# Utp20 (Small subunit processome component 20 homolog) in Mus musculus

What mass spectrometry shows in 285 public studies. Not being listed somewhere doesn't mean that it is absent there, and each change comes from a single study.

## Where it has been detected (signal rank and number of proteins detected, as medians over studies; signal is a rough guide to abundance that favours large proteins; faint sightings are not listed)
- N9 microglia: no. 72 of 6300 (1 study)
- LLC cells: no. 180 of 5500 (1 study)
- NSC-34 cells: no. 220 of 6300 (1 study)
- ML-1 cells: no. 230 of 7000 (1 study)
- lymph node T cells: no. 270 of 7000 (1 study)
- activated CD4+ T cells: no. 250 of 4600 (2 studies, 210 to 290)
- B16-F10 cells: no. 340 of 7400 (1 study)
- immortalized macrophages: no. 310 of 4900 (1 study)
- MH22a cells: no. 360 of 6300 (1 study)
- gastruloids: no. 390 of 5000 (1 study)
- colon epithelium (Mus musculus with Citrobacter rodentium): no. 540 of 6300 (1 study)
- Th2 cells: no. 610 of 7200 (2 studies, 380 to 830)
- activated B cells: no. 660 of 7800 (2 studies, 580 to 740)
- Th17 cells: no. 530 of 4600 (2 studies, 110 to 950)
- embryo head: no. 680 of 7400 (1 study)
- spermatogonia: no. 620 of 5900 (2 studies, 480 to 770)
- embryonic stem cells: no. 630 of 5000 (25 studies, middle half 420 to 1300)
- blood progenitor cells: no. 830 of 8300 (1 study)
- spermatocytes: no. 770 of 7000 (1 study)
- fibroblasts: no. 800 of 6400 (2 studies, 700 to 910)
- muscle satellite cells: no. 540 of 2700 (1 study)
- RAW264.7 cells: no. 780 of 5300 (3 studies, 620 to 2700)
- cortical astrocytes: no. 900 of 6500 (1 study)
- γδT17 cells: no. 900 of 6100 (1 study)
- LM3 cells: no. 970 of 5800 (1 study)
- IMG microglial cells: no. 1100 of 7700 (2 studies, 480 to 1800)
- head: no. 1000 of 5800 (1 study)
- E0771 cells: no. 1100 of 6000 (1 study)
- cytotoxic T cells: no. 1100 of 6600 (5 studies, 900 to 1300)
- intestinal epithelial cells: no. 1200 of 7300 (1 study)
- KPK cells: no. 910 of 3700 (1 study)
- pluripotent stem cells: no. 1300 of 7000 (1 study)
- Hoxb8 progenitor cells: no. 1100 of 4800 (1 study)
- anterior presomitic mesoderm: no. 1400 of 7500 (1 study)
- somites: no. 1400 of 7500 (1 study)
- testis: no. 1400 of 7200 (3 studies, 340 to 2800)
- spleen B cells: no. 1300 of 5900 (2 studies, 940 to 1600)
- naive CD4+ T cells: no. 1100 of 4200 (2 studies, 820 to 1400)
- retinal progenitor cells: no. 1200 of 4700 (1 study)
- Ba/F3 cells: no. 1200 of 4900 (3 studies, 1000 to 1800)
- naive CD8+ T cells: no. 1200 of 4700 (2 studies, 960 to 1400)
- NIH-3T3 cells: no. 1300 of 5300 (6 studies, 560 to 2600)
- CGR8 cells: no. 1400 of 6000 (1 study)
- primary myoblasts: no. 1300 of 5000 (2 studies, 770 to 1800)
- KP-1 cells: no. 1100 of 3600 (1 study)
- pericytes: no. 1300 of 5000 (1 study)
- CLU177 cells: no. 1200 of 4100 (1 study)
- CD8+ T cells: no. 1600 of 6600 (13 studies, middle half 1100 to 2200)
- posterior presomitic mesoderm: no. 1700 of 7400 (1 study)
- preosteoclasts: no. 1500 of 5600 (1 study)
- B cells: no. 1600 of 6000 (3 studies, 100 to 2100)
- MutuDC cells: no. 1700 of 6400 (1 study)
- AML cells: no. 1600 of 5600 (1 study)
- Hepa 1-6 cells: no. 1800 of 7800 (1 study)
- lung adenocarcinoma cells: no. 1600 of 5500 (1 study)
- preCFU-E bone marrow progenitors: no. 1400 of 4400 (1 study)
- Neuro-2a cells: no. 1800 of 6900 (3 studies, 1600 to 2300)
- spinal cord neural stem cells: no. 1600 of 5400 (1 study)
- pre-B cells: no. 1200 of 3100 (1 study)
- B16 cells: no. 1700 of 5600 (1 study)
- neural stem cells: no. 1800 of 6000 (2 studies, 880 to 2600)
- Pfa1 embryonic fibroblasts: no. 1200 of 2800 (1 study)
- intestinal organoids: no. 1700 of 5300 (2 studies, 1300 to 2000)
- embryonic fibroblasts: no. 1800 of 6000 (18 studies, middle half 1300 to 2500)
- T cells: no. 1900 of 6100 (3 studies, 880 to 2100)
- BV-2 cells: no. 1900 of 6100 (4 studies, 1400 to 3500)
- preMegE bone marrow progenitors: no. 1600 of 4200 (1 study)
- Hoxb8-FL cells: no. 1300 of 2600 (1 study)
- hepatoma cells: no. 2400 of 8600 (1 study)
- embryo: no. 1900 of 5400 (2 studies, 710 to 3100)
- bEnd.3 cells: no. 1900 of 5600 (1 study)
- colon epithelial cells: no. 2000 of 5800 (4 studies, 490 to 2900)
- Pfa1 cells: no. 1700 of 4100 (1 study)
- MEF cells: no. 1900 of 5100 (1 study)
- T-cell blasts: no. 1800 of 4100 (1 study)
- mIMCD-3 cells: no. 2000 of 5100 (2 studies, 1000 to 2900)
- BMA3.1A7 cells: no. 2100 of 5500 (1 study)
- immortalized bone marrow-derived macrophages: no. 1800 of 4400 (5 studies, 560 to 2300)
- colon: no. 2700 of 8800 (3 studies, 1500 to 4300)
- C2C12 cells: no. 2500 of 7200 (1 study)
- Hoxb8-derived macrophages: no. 1900 of 4300 (1 study)
- J774A.1 cells: no. 2300 of 5900 (1 study)
- bone marrow pro/pre-B cells: no. 2000 of 4200 (1 study)
- calvarial osteoblasts: no. 2100 of 4800 (1 study)
- round spermatids: no. 2600 of 7000 (1 study)
- microglia: no. 2600 of 7200 (4 studies, 1100 to 4000)
- hematopoietic progenitor cells: no. 2500 of 6600 (1 study)
- mammary tumor cells: no. 1600 of 2700 (1 study)
- lineage-negative bone marrow cells: no. 2000 of 4000 (1 study)
- MIN6 cells: no. 3000 of 8300 (1 study)
- alveolar macrophages: no. 2100 of 4000 (1 study)
- peritoneal exudate cells: no. 2300 of 4700 (1 study)
- CD4+ T cells: no. 2800 of 7100 (7 studies, 380 to 4000)
- blastocyst: no. 2400 of 5100 (2 studies, 1300 to 3500)
- hepatocytes: no. 2900 of 7100 (2 studies, 1700 to 4000)
- spinal cord stem cell cultures: no. 2400 of 4900 (1 study)
- cortical GFP-negative cells: no. 2000 of 3200 (1 study)
- intestinal crypts: no. 2100 of 3800 (2 studies, 1700 to 2600)
- spleen: no. 3200 of 8100 (7 studies, 2300 to 4400)
- osteoclasts: no. 2100 of 3400 (1 study)
- colon (Mus musculus with Citrobacter rodentium): no. 2400 of 4700 (1 study)
- AML12 cells: no. 2800 of 5800 (2 studies, 2700 to 2800)
- bone marrow-derived macrophages: no. 3100 of 7100 (4 studies, 1200 to 5100)
- muscle stem cells: no. 2800 of 5800 (2 studies, 2300 to 3300)
- ovary: no. 3100 of 6900 (2 studies, 1300 to 4800)
- marginal zone B cells: no. 2600 of 4900 (1 study)
- splenic marginal zone B cells: no. 2600 of 4900 (1 study)
- bone marrow monocytes: no. 2500 of 4200 (1 study)
- thymus: no. 3400 of 7900 (2 studies, 2800 to 4000)
- iKras PDAC cells: no. 2700 of 5100 (1 study)
- gonadal white adipocytes: no. 3300 of 7600 (1 study)
- tenocytes: no. 3000 of 6200 (1 study)
- kidney medullary cells: no. 2500 of 4200 (1 study)
- natural killer cells: no. 2600 of 4600 (2 studies, 2500 to 2700)
- Y1 cells: no. 2300 of 3400 (1 study)
- GT1-7 cells: no. 2500 of 4200 (1 study)
- activated splenocytes: no. 2800 of 5000 (1 study)
- cortical neurons: no. 2900 of 5500 (4 studies, 2300 to 4600)
- pancreas: no. 3500 of 7400 (2 studies, 2500 to 4500)
- bone marrow inflammatory monocytes: no. 3400 of 6700 (1 study)
- small intestine: no. 3400 of 6900 (1 study)
- primary neurons: no. 4000 of 9200 (1 study)
- small intestine epithelium: no. 3000 of 4900 (1 study)
- macrophages: no. 3200 of 5500 (2 studies, 2900 to 3600)
- lung fibroblasts: no. 3700 of 7100 (1 study)
- liver: no. 3700 of 7100 (14 studies, middle half 3400 to 4600)
- glomeruli: no. 4300 of 9700 (1 study)
- pancreatic epithelial cells: no. 3200 of 5400 (1 study)
- lung: no. 3800 of 7100 (4 studies, 2400 to 6200)
- ileum: no. 3600 of 6100 (1 study)
- cortical neurons (Mus musculus with West Nile virus): no. 3200 of 4800 (1 study)
- blood myeloid cells: no. 3700 of 6000 (1 study)
- kidney: no. 4100 of 7400 (4 studies, 3100 to 5200)
- peritoneal mast cells: no. 3300 of 4700 (1 study)
- spinal cord macrophages: no. 4400 of 8400 (1 study)
- cerebral cortex: no. 3600 of 5700 (2 studies, 1700 to 5600)
- pancreatic cancer cells: no. 4100 of 7100 (1 study)
- stomach: no. 4400 of 8000 (2 studies, 4300 to 4500)
- small cell lung cancer cells: no. 3700 of 5700 (1 study)
- pancreatic cancer organoids: no. 3500 of 5100 (1 study)
- podocytes: no. 4300 of 7400 (1 study)
- cardiac outflow tract: no. 4000 of 6200 (1 study)
- intestine: no. 4500 of 7800 (2 studies)
- paw skin: no. 4200 of 6900 (2 studies, 4000 to 4500)
- cancer-associated fibroblasts: no. 3800 of 5500 (1 study)
- distal colon: no. 4000 of 6000 (1 study)
- heart: no. 4200 of 6800 (2 studies, 4100 to 4400)
- proximal colon: no. 4100 of 5900 (1 study)
- hippocampal neurons: no. 4900 of 8000 (1 study)
- brain: no. 4700 of 6900 (4 studies, 2500 to 5700)
- kidney glomerulus: no. 5700 of 8800 (1 study)
- dorsal root ganglion: no. 5700 of 8800 (2 studies, 5300 to 6200)

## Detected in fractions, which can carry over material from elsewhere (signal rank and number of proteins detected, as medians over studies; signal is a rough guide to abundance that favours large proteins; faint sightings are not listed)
- embryonic stem cells, mitotic chromosomes: no. 93 of 3100 (1 study)
- epiblast stem cells, chromatin: no. 130 of 4000 (1 study)
- early differentiated embryonic stem cells, chromatin: no. 180 of 4200 (1 study)
- embryonic stem cells, chromatin: no. 170 of 3400 (6 studies, 78 to 480)
- pluripotent stem cells, chromatin: no. 220 of 5600 (1 study)
- C2C12 cells, nucleus: no. 370 of 5800 (1 study)
- embryonic stem cells, nuclear extract: no. 280 of 3200 (2 studies, 180 to 380)
- embryonic stem cells, nucleus: no. 340 of 4200 (3 studies, 290 to 740)
- leptotene/zygotene spermatocytes, chromatin: no. 250 of 1700 (1 study)
- stem cells, chromatin: no. 500 of 4600 (1 study)
- forebrain excitatory neurons, nucleus: no. 420 of 2100 (1 study)
- pancreas, soluble fraction: no. 590 of 4000 (1 study)
- bone marrow, cytoplasm: no. 1100 of 8000 (1 study)
- induced regulatory T cells, cell surface: no. 680 of 2400 (1 study)
- iKras PDAC cells, RNA-bound proteins (OOPS interface): no. 770 of 2600 (1 study)
- mesothelial cells, membranes: no. 1200 of 6000 (1 study)

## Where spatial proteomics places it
- nucleus, non-chromatin: E14TG2a cells
- nucleus, including nuclear pore complex: cortical neurons

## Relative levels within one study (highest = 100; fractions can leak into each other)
- BV-2 cells 100, microglia 63, cultured microglia 8
- fractions of neural stem cells: nucleus 100, whole 38, cytosol 12

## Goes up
- 8-cell embryo vs 4-cell embryo [mouse oocytes and preimplantation embryos]: 2.3× (n=3)
- LPS + IL-4 stimulation vs naive [primary B cells from mouse lymph nodes, activated in culture]: 5.2× (n=3)
- activated vs naive [primary B cells from mouse lymph nodes]: 4.6× (n=3)
- LPS and IL-4 (24 h) vs naive [CD19+ B cells sorted from lymph nodes of adult C57BL/6 mice]: 3× (n=3)
- TLR9 ligand added vs none, in wild-type B cells stimulated with anti-IgM and anti-CD40 [splenic CD23+ B cells from mice, purified and stimulated in vitro]: 1.4× (n=4)
- TLR9 ligand added vs none, in Rock1 knockout B cells stimulated with anti-IgM and anti-CD40 [splenic CD23+ B cells from mice, purified and stimulated in vitro]: 1.3× (n=4)
- anti-CD40 (40 h) vs naive [B cells purified from lymph nodes of adult C57BL/6 mice]: 1.9× (n=3)
- anti-CD40 + IL-4 (40 h) vs naive [B cells purified from lymph nodes of adult C57BL/6 mice]: 2.4× (n=3)
- anti-IgM (40 h) vs naive [B cells purified from lymph nodes of adult C57BL/6 mice]: 2.9× (n=3)
- anti-IgM + anti-CD40 (40 h) vs naive [B cells purified from lymph nodes of adult C57BL/6 mice]: 3.2× (n=3); this study has 2 more such comparisons
- blastocyst vs full-grown oocyte [blastocysts from C57BL/6J female x PWK/PhJ male mice, cultured in vitro from 8-cell embryos vs full-grown oocytes of C57BL/6J female mice]: quantified only in Blastocyst (n=2)
- leukemia with heterozygous mutant IL7R vs control pro/pre-B cells [sorted CD45-intermediate B220-intermediate IgM-negative pro- and pre-B cell precursors from bone marrow of mice]: 2× (n=3)
- leukemia with homozygous mutant IL7R vs control pro/pre-B cells [sorted CD45-intermediate B220-intermediate IgM-negative pro- and pre-B cell precursors from bone marrow of mice]: 2.2× (n=3)
- CD3/CD28 activation for 24 h vs non-stimulated, empty vector [primary CD4+ T cells from mice transduced with an empty vector]: 1.6× (n=4)
- CD3/CD28 activation for 48 h vs non-stimulated, empty vector [primary CD4+ T cells from mice transduced with an empty vector]: 1.7× (n=4)
- CD3/CD28 stimulation for 48 h vs not stimulated, Foxk1 knockout [CD8+ T cells from wild-type mice]: 2.2× (n=4)
- wild-type C. rodentium-attached cells (6 dpi) vs uninfected [EpCAM+ colonic epithelial cells sorted from distal colon of C57BL/6 mice]: 1.5× (n=3)
- CRM12 C. rodentium-attached cells (6 dpi) vs uninfected [EpCAM+ colonic epithelial cells sorted from distal colon of C57BL/6 mice]: 1.7× (n=3)
- CYLD-deficient vs wild-type, day 4 of reprogramming [mouse embryonic fibroblasts and early iPSC colonies during reprogramming with Yamanaka factors]: 2× (n=3)
- day 3 vs day 0 of reprogramming, CYLD-deficient [mouse embryonic fibroblasts and early iPSC colonies during reprogramming with Yamanaka factors]: 1.7× (n=3)
- Kras G12D induction (doxycycline 24 h) vs uninduced [organic phase (non-RNA-bound) protein fraction (OOPS) of mouse iKras pancreatic ductal adenocarcinoma cells]: 1.5× (n=8)
- wild-type Citrobacter rodentium infection vs uninfected [intestinal epithelial cells isolated from the colon of mice]: 2.2× (n=2)
- liver-specific Lonp1 knockout vs wild type [liver of mice]: 2.4× (n=3)
- 24 h activation with anti-CD3/CD28 vs resting, young mice [naive CD4+ T cells purified from spleens of mice]: 13× (n=3)
- siRNA knockdown vs negative control siRNA [cultured NG2-positive pericytes from mouse skin]: 1.5× (n=3)
- round spermatids vs late diplotene spermatocytes [sorted male germ cells from mouse testis]: 2× (n=3)

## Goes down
- Myc knockout vs control [splenic follicular B cells from mice, sorted and activated in culture with anti-IgM and IL-4 for 24 h]: 1.6× (n=3)
- DSS colitis day 10 vs healthy [decellularized extracellular matrix of colon from mice]: 1.8× (n=5)
- C. rodentium-attached vs non-attached cells, wild-type infection at 6 dpi [EpCAM+ colonic epithelial cells sorted from distal colon of C57BL/6 mice]: 2.3× (n=3)
- C. rodentium-attached vs non-attached cells, CRM12 infection at 6 dpi [EpCAM+ colonic epithelial cells sorted from distal colon of C57BL/6 mice]: 1.6× (n=3)
- oxaliplatin (50 uM, 48 h) vs vehicle [cultured dorsal root ganglion explants of adult wild-type mice]: 2.3× (n=4)
- oxaliplatin (25 uM, 48 h) vs vehicle [cultured dorsal root ganglion explants of adult wild-type mice]: 2.5× (n=4)
- 2i + LIF medium vs serum + LIF medium [chromatin purified by SPACE from 46C mouse embryonic stem cells]: 1.7× (n=2)
- day 4 neutrophils vs day 0 progenitors, control cells [neutrophils differentiated from mouse Hoxb8 cells for 4 days vs mouse Hoxb8 cell-derived progenitors, before differentiation]: 17× (n=3)
- Pam3CSK4 priming then transfected lipid IVa vs untreated [immortalized bone-marrow-derived macrophages from mice]: 1.9× (n=3)
- differentiated enterocyte-like state (Wnt inhibition with IWP-2) vs crypt-like state (Wnt stimulation with CHIR99021) [mini-gut organoids grown from mouse Lgr5+ intestinal stem cells in Matrigel]: 3× (n=3)
- differentiated (Wnt inhibition, IWP-2) vs crypt-like (Wnt stimulation, CHIR99021) [mini-gut organoids grown in Matrigel from mouse Lgr5+ intestinal stem cells]: 3× (n=3)
- 4 weeks vs 1 week of age [kidney of C57BL/6J mice]: 1.5× (n=10)
- ethanol vs untreated, in wild-type cells [mouse kidney medullary (KM) cells]: quantified only in WT untreated (n=3)
- ethanol vs untreated, in Bbs4 knockout cells [mouse kidney medullary (KM) cells]: quantified only in Bbs4 KO untreated (n=3)
- 450 mOsm/l medium vs 350 mOsm/l control, both at 37 °C [quiescent primary lung fibroblasts from mice, grown to confluence in culture]: 1.4× (n=2)
- Neisseria OMVs (50 µg/mL, 24 h) vs PBS [mouse macrophages in culture]: 1.9× (n=3)
- LPS (100 ng/ml, 24 h) vs untrained [macrophages differentiated in culture from mouse Hoxb8 progenitors with M-CSF]: 1.7× (n=4)
- poly(I:C) (10 µg/ml, 24 h) vs untrained [macrophages differentiated in culture from mouse Hoxb8 progenitors with M-CSF]: 2.4× (n=4)
- IL-4 vs untreated [cultured primary mouse mast cells]: 1.7× (n=4)
- IgE and IL-4 vs untreated [cultured primary mouse mast cells]: 2.6× (n=4)
- IgE and IL-33 vs untreated [cultured primary mouse mast cells]: 1.8× (n=4)
- IL-4 and IL-33 vs untreated [cultured primary mouse mast cells]: 1.7× (n=4)
- IgE, IL-4 and IL-33 vs untreated [cultured primary mouse mast cells]: 1.9× (n=4)
- tirapazamine-resistant subline (kept in 5 µM tirapazamine) vs parental line [mouse MH22a hepatoma cells]: 1.4× (n=3)
- RNF185 shRNA knockdown vs empty pLKO vector control [mouse prostate cancer MPC3 cells]: 1.7× (n=3)
- 24 h 2D culture of primary hepatocytes vs whole liver [primary hepatocytes isolated from liver of adult male C57BL/6NTac mice and 2D-cultured vs liver of adult male C57BL/6NTac mice]: quantified only in Liver (n=8)
- ERK inhibitor (24 h) vs DMSO [primary myoblasts isolated from mouse gastrocnemius muscle and expanded in culture]: 2.9× (n=3)
- early diplotene vs late pachytene spermatocytes [sorted male germ cells from mouse testis]: 1.9× (n=3)

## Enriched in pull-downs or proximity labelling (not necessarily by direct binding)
- TurboID-expressing cells vs untransduced cells, both with biotin and PBS [streptavidin pull-downs of biotinylated proteins from BV-2 mouse microglia expressing TurboID alone vs streptavidin pull-downs of biotinylated proteins from untransduced BV-2 mouse microglia]: quantified only in TurboID PBS (n=3)
- C15-TurboID proximity labeling vs 802-TurboID control [streptavidin pull-downs from mouse cells expressing ectromelia virus C15 protein constructs]: 2.7× (n=5)
- flow-sorted mitotic chromosomes vs mitotic lysate pellet [mitotic lysate pellet of metaphase-arrested mouse E14Tg2a embryonic stem cells]: 5.1× (n=3)
- Biotin-pd7SK pull-down vs scrambled Biotin-scr control [streptavidin pull-downs with biotinylated RNA oligonucleotides from lysate of mouse NSC-34 cells]: 6.7× (n=3)
- FLAG-Trnp1 pull-down vs untagged Trnp1 control [anti-FLAG pull-downs from nuclear extracts of mouse P19 cells expressing Trnp1]: 2.2× (n=3)

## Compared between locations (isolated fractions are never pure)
- CD11b-high vs CD11b-low precursors, both from control mice [Mus musculus bone marrow monocytes]: 1.6× lower (n=4)
- nuclear extract vs cytosolic fraction [fractions of E14 mouse embryonic stem cells]: 16× higher (n=2)
- villi vs crypts, both pair-fed [Mus musculus]: 3.9× lower (n=7)
- liver vs brain [Mus musculus]: 1.5× higher (n=2)
- nucleus vs whole cell input [mouse neural stem cells]: 2.7× higher (n=4)
- nucleus vs cytosol [mouse neural stem cells]: 8.1× higher (n=4)
- pDC vs cDC2 [Mus musculus]: 1.9× lower (n=4)
- exosomes vs parental cell lysate [Mus musculus T-cell blasts]: 1.5× higher (n=3)

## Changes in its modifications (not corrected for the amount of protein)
- S1733 phosphorylation (Q5XG71): JAK2 V617F vs wild-type JAK2, both untreated [mouse Ba/F3 pro-B cells expressing JAK2]: 2.6× higher (n=4)